SFM domain-containing protein (PRPF18), Sus scrofa [A0A287B0Z6]

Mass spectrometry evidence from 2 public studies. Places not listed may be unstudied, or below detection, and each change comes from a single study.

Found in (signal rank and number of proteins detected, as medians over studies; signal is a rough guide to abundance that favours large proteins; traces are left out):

- proximal colon — rank 1500 of 3500 (1 study)
- stomach pylorus — rank 2000 of 3000 (1 study)
- pancreatic ductal organoids — rank 5400 of 8300 (1 study)